== Caenorhabditis elegans ech-7 (Enoyl-CoA Hydratase) ==

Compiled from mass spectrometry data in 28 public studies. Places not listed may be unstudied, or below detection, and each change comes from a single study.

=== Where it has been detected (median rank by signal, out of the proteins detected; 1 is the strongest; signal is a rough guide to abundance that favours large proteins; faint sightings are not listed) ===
dauer larva [rank 480 of 3100 (1 study)]
larva [rank 570 of 3300 (1 study)]
gonad [rank 620 of 2500 (1 study)]
whole body [rank 530 of 1800 (7 studies, 390 to 1600)]
whole animal [rank 960 of 4700 (4 studies, 370 to 1300)]
adult worm [rank 670 of 2100 (1 study)]
whole organism [rank 960 of 4100 (6 studies, 560 to 1500)]
intestine [rank 700 of 2100 (1 study)]
whole worm [rank 680 of 1400 (1 study)]
young adult [rank 1400 of 4900 (3 studies, 600 to 1600)]
L4 larva [rank 1000 of 1700 (1 study)]

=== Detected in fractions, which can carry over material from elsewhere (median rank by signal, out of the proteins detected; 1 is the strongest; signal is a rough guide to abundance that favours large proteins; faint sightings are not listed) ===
whole-animal lysate, soluble fraction [rank 440 of 4000 (1 study)]
whole animal, insoluble fraction [rank 940 of 3900 (1 study)]

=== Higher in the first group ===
insoluble fraction of lysate from non-synchronized hsp-17 deletion Caenorhabditis elegans heated at 37 °C | added Sip1 vs no added chaperone | 6.3-fold (n=4)
whole adult C. elegans worms | day 5 vs day 1 of adulthood, wild type | 1.5-fold (n=4)
whole adult C. elegans worms | daf-2(e1370) vs wild type, both at day 15 of adulthood | 2.4-fold (n=4)
whole adult Caenorhabditis elegans worms fed E. coli HT115 | tif-1A RNAi vs control RNAi at adult day 12 | 2.4-fold (n=5)

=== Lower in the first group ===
whole L1 larvae of Caenorhabditis elegans (wild type N2) | UV-B (60 mJ/cm2, 6 h) vs mock treatment | 1.7-fold (n=5)
whole L1 larvae of Caenorhabditis elegans lin-52(n771) mutants | UV-B (60 mJ/cm2, 6 h) vs mock treatment | 1.8-fold (n=5)
insoluble protein aggregates from Caenorhabditis elegans | day 6 vs day 0, wild type | 4.6-fold (n=3)
whole adult C. elegans worms | day 15 vs day 1 of adulthood, wild type | 2.9-fold (n=4)
whole adult Caenorhabditis elegans worms fed E. coli HT115 | ncl-1 RNAi vs control RNAi at adult day 12 | 1.8-fold (n=5)
whole adult Caenorhabditis elegans worms fed E. coli HT115 | adult day 12 vs adult day 2, both control RNAi | 3.2-fold (n=5)
whole 4-day-old adult Caenorhabditis elegans EG1285 unc-47p::GFP GABAergic reporter worms | 200 µg/mL silica nanoparticles vs water mock control | 3.9-fold (n=6)
whole wild-type Caenorhabditis elegans worms grown on E. coli | metformin (100 mM) vs untreated, in wild-type worms | 1.7-fold (n=3)
whole day-5 adult Caenorhabditis elegans (smg-1 background strain PD8120) grown at 25°C | D76N β2-microglobulin expression vs control strain | 2.3-fold (n=3)